4-Oxoproline

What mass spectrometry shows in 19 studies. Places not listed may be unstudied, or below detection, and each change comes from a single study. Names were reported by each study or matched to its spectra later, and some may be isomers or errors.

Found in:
- liver (Mus musculus); 3 studies
- L1 larva (Caenorhabditis elegans); 2 studies
- gastrocnemius muscle (Mus musculus); 2 studies
- latex (Hevea brasiliensis); 1 study
- T cells (Homo sapiens); 1 study
- monocytes (Homo sapiens); 1 study
- IMR-90 cells (Homo sapiens); 1 study
- blood plasma (Homo sapiens); 1 study
- blood plasma (Mus musculus); 1 study
- tumor-infiltrating neutrophils (Mus musculus); 1 study
- blood serum (Mus musculus); 1 study
- colon (Mus musculus); 1 study
- cultured cells (Porphyromonas gingivalis); 1 study
- urine (Rattus norvegicus); 1 study
- cultured cells (Trypanosoma brucei brucei); 1 study

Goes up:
- high-fat diet vs chow diet — liver of adult male C57BL/6 mice — 1.5-fold (n=4)

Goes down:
- 48 h fasting vs control — gastrocnemius muscle of 4-month-old male C57BL/6J mice — 1.9-fold (n=4)
- Lewis lung carcinoma tumor-bearing vs control — gastrocnemius muscle of 4-month-old male C57BL/6J mice — 2.1-fold (n=4)